# Protein content of extracellular vesicles from mare uterine lavage isolated by ultrafiltration with trehalose wash

Uterine fluid was collected by lavage from cycling mares, and extracellular vesicles were isolated from it. The lavage was concentrated by centrifugal ultrafiltration, washed with buffer containing trehalose (a sugar used to protect vesicle membranes), and the vesicles were pelleted by ultracentrifugation. Uterine extracellular vesicles are thought to carry signals between the mother and the early embryo.

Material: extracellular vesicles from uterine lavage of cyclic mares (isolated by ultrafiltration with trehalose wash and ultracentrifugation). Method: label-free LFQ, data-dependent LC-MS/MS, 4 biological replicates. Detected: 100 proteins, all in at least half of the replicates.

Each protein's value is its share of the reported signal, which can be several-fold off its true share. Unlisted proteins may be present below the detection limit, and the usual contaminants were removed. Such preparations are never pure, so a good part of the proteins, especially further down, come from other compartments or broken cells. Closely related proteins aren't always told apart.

| Gene or accession | Protein | Amount (%) | Found in |
| --- | --- | --- | --- |
| NP_001271464.1 | immunoglobulin J chain precursor | 8.8 | 4/4 |
| XP_014589790.1 | chloride intracellular channel protein 1 | 6.9 | 4/4 |
| XP_023483400.1 | extracellular matrix protein 2 isoform X3 | 5.5 | 4/4 |
| XP_023485358.1 | transitional endoplasmic reticulum ATPase | 4 | 4/4 |
| XP_023498054.1 | fibronectin isoform X8 | 3.7 | 4/4 |
| XP_023476917.1 | neprilysin isoform X1 | 3.2 | 4/4 |
| XP_023505390.1 | furin | 3.2 | 4/4 |
| XP_023488665.1 | ezrin | 3.1 | 4/4 |
| Q28388 | Uterocalin | 3 | 4/4 |
| XP_023504057.1 | syntenin-1 isoform X1 | 3 | 4/4 |
| XP_023485233.1 | tubulin beta-4B chain | 2.9 | 4/4 |
| NP_001157328.1 | glyceraldehyde-3-phosphate dehydrogenase | 2.8 | 4/4 |
| XP_023507843.1 | Na(+)/H(+) exchange regulatory cofactor NHE-RF1 isoform X2 | 2.8 | 4/4 |
| XP_014591083.1 | serine peptidase inhibitor clade A (alpha-1 antiproteinase, antitrypsin) member 14 isoform X1 | 2.6 | 4/4 |
| XP_001504932.1 | calreticulin | 2.4 | 4/4 |
| XP_023496606.1 | beta-1,4-galactosyltransferase 3 isoform X2 | 2.3 | 4/4 |
| XP_023481587.1 | brain acid soluble protein 1 | 2.1 | 4/4 |
| XP_023479343.1 | mucin-4 isoform X1 | 2.1 | 4/4 |
| XP_023480213.1 | N-acetyllactosaminide beta-1,6-N-acetylglucosaminyl-transferase isoform X2 | 2 | 4/4 |
| XP_023505306.1 | ras GTPase-activating-like protein IQGAP1 isoform X1 | 1.8 | 4/4 |
| XP_001914740.2 | membrane-associated progesterone receptor component 1 | 1.5 | 4/4 |
| XP_023505986.1 | myosin-14 isoform X2 | 1.1 | 4/4 |
| XP_005608387.1 | tubulin polymerization-promoting protein family member 3 isoform X1 | 1 | 3/4 |
| XP_023484558.1 | N-acetyllactosaminide alpha-1,3-galactosyltransferase isoform X3 | 1 | 4/4 |
| XP_003364038.1 | heterogeneous nuclear ribonucleoprotein K isoform X2 | 0.98 | 3/4 |
| XP_023493734.1 | deleted in malignant brain tumors 1 protein-like | 0.92 | 3/4 |
| XP_023492902.1 | cytoplasmic dynein 1 light intermediate chain 2 | 0.9 | 3/4 |
| XP_023474502.1 | fibulin-7 isoform X2 | 0.87 | 3/4 |
| XP_023501673.1 | tripeptidyl-peptidase 1 | 0.86 | 4/4 |
| XP_023487776.1 | L-amino-acid oxidase | 0.79 | 4/4 |
| ALB | Albumin | 0.75 | 4/4 |
| XP_001490025.1 | programmed cell death 6-interacting protein isoform X2 | 0.71 | 3/4 |
| XP_023509907.1 | transmembrane protein 132A isoform X2 | 0.69 | 4/4 |
| XP_023496285.1 | coagulation factor V isoform X3 | 0.68 | 3/4 |
| XP_023506878.1 | pantetheinase isoform X5 | 0.67 | 3/4 |
| XP_023500356.1 | complement C3-like | 0.65 | 4/4 |
| XP_001499173.3 | alpha-2-macroglobulin | 0.61 | 3/4 |
| XP_023507541.1 | rho GDP-dissociation inhibitor 1 | 0.6 | 3/4 |
| XP_001499181.2 | C-1-tetrahydrofolate synthase, cytoplasmic | 0.55 | 4/4 |
| XP_023483236.1 | beta-1,4-galactosyltransferase 1 | 0.53 | 3/4 |
| XP_023476785.1 | coatomer subunit beta | 0.52 | 3/4 |
| XP_023487015.1 | myosin-9 | 0.52 | 3/4 |
| XP_023506881.1 | vascular non-inflammatory molecule 2 | 0.49 | 4/4 |
| XP_014593633.1 | plasminogen isoform X2 | 0.48 | 4/4 |
| XP_001493245.1 | stanniocalcin-1 | 0.46 | 3/4 |
| XP_023484695.1 | niban-like protein 1 isoform X2 | 0.46 | 3/4 |
| XP_023501680.1 | protocadherin-16 | 0.45 | 4/4 |
| XP_023506210.1 | epidermal growth factor receptor kinase substrate 8-like protein 1 isoform X3 | 0.43 | 4/4 |
| XP_023484032.1 | calmodulin-1 | 0.43 | 4/4 |
| XP_023499251.1 | tubulin alpha-1B chain | 0.42 | 4/4 |
| XP_023501276.1 | mucin-16 | 0.41 | 3/4 |
| ACTB | Actin, cytoplasmic 1 | 0.41 | 4/4 |
| XP_023491740.1 | guanine nucleotide-binding protein G(I)/G(S)/G(T) subunit beta-1 | 0.41 | 4/4 |
| NP_001157490.1 | hemoglobin subunit beta | 0.4 | 4/4 |
| XP_005612439.1 | mitogen-activated protein kinase 1 isoform X2 | 0.39 | 3/4 |
| XP_005611649.1 | apolipoprotein A-I | 0.38 | 3/4 |
| CLU | Clusterin | 0.36 | 4/4 |
| XP_023510333.1 | coronin-1B | 0.35 | 3/4 |
| XP_023488445.1 | calpain-2 catalytic subunit | 0.35 | 3/4 |
| XP_005600040.2 | spectrin beta chain, non-erythrocytic 1 isoform X2 | 0.34 | 3/4 |
| XP_023484119.1 | adenylate kinase 7 isoform X2 | 0.33 | 3/4 |
| XP_023490123.1 | MARCKS-related protein | 0.32 | 3/4 |
| XP_001503575.3 | matrix metalloproteinase-26 isoform X2 | 0.3 | 3/4 |
| XP_003362918.1 | serine protease inhibitor Kazal-type 7 | 0.29 | 2/4 |
| XP_005599043.1 | small integral membrane protein 22 isoform X2 | 0.29 | 3/4 |
| XP_023505562.1 | semaphorin-4B | 0.28 | 3/4 |
| XP_001494002.2 | chloride intracellular channel protein 6 isoform X2 | 0.27 | 4/4 |
| XP_023486545.1 | disintegrin and metalloproteinase domain-containing protein 9 isoform X2 | 0.26 | 2/4 |
| XP_014596384.1 | sulfite oxidase, mitochondrial isoform X2 | 0.26 | 2/4 |
| XP_023485229.1 | cysteine-rich tail protein 1 isoform X2 | 0.25 | 2/4 |
| XP_005607147.1 | peroxiredoxin-1 | 0.24 | 2/4 |
| XP_023492960.1 | cadherin-1 | 0.23 | 2/4 |
| NP_001243850.1 | poly(rC)-binding protein 1 | 0.22 | 2/4 |
| XP_001494448.1 | protein S100-A12 | 0.21 | 2/4 |
| XP_023473380.1 | catenin alpha-1 | 0.21 | 2/4 |
| NP_001157294.2 | protein-arginine deiminase type-2 | 0.19 | 2/4 |
| XP_023501084.1 | peroxiredoxin-2 isoform X2 | 0.19 | 2/4 |
| XP_005605480.1 | corticosteroid-binding globulin | 0.18 | 2/4 |
| XP_023492389.1 | annexin A5 isoform X2 | 0.17 | 4/4 |
| XP_023504923.1 | epiplakin | 0.16 | 2/4 |
| XP_014583708.1 | 14-3-3 protein zeta/delta | 0.15 | 4/4 |
| XP_003363076.1 | cell growth regulator with EF hand domain protein 1 | 0.15 | 2/4 |
| XP_023478573.1 | actin-related protein 3 | 0.15 | 2/4 |
| XP_023510736.1 | mucin-5B | 0.14 | 2/4 |
| XP_023481842.1 | sorting nexin-5 | 0.14 | 2/4 |
| XP_014586245.2 | calpastatin isoform X18 | 0.14 | 2/4 |
| XP_023484509.1 | V-type proton ATPase subunit G 1 | 0.14 | 4/4 |
| XP_023499904.1 | tartrate-resistant acid phosphatase type 5 isoform X1 | 0.14 | 3/4 |
| XP_023502482.1 | glutathione hydrolase 1 proenzyme isoform X1 | 0.12 | 2/4 |
| XP_001497765.1 | STE20-like serine/threonine-protein kinase isoform X2 | 0.12 | 2/4 |
| XP_023510168.1 | calpain-1 catalytic subunit | 0.1 | 2/4 |
| XP_023507874.1 | dynein intermediate chain 2, axonemal isoform X2 | 0.1 | 2/4 |
| XP_023480701.1 | uncharacterized protein C6orf132 homolog | 0.1 | 2/4 |
| XP_023492673.1 | dnaJ homolog subfamily A member 2 isoform X3 | 0.095 | 2/4 |
| XP_001914833.2 | fibrinogen gamma chain | 0.088 | 2/4 |
| XP_005614124.2 | X-linked retinitis pigmentosa GTPase regulator isoform X5 | 0.078 | 2/4 |
| XP_001495775.3 | 60S acidic ribosomal protein P1 | 0.076 | 2/4 |
| XP_005601642.1 | obg-like ATPase 1 isoform X1 | 0.07 | 2/4 |
| XP_023476086.1 | semaphorin-3G isoform X2 | 0.027 | 2/4 |
| XP_023477468.1 | BTB/POZ domain-containing protein KCTD12 | 0.027 | 2/4 |

Vesicle-associated proteins such as chloride intracellular channel protein 1, ezrin and syntenin-1 rank high, as does uterocalin, an equine endometrial secretory protein. Programmed cell death 6-interacting protein (ALIX) and the epithelial mucins MUC4 and MUC16 are also present. Immunoglobulin J chain ranks first, above the vesicle markers, and albumin, complement C3-like protein and alpha-2-macroglobulin are also detected. These likely reflect soluble uterine-fluid and plasma-derived proteins that co-isolate with the vesicles rather than vesicle cargo proper. Values are each protein's share of the sample's total intensity, not absolute amounts.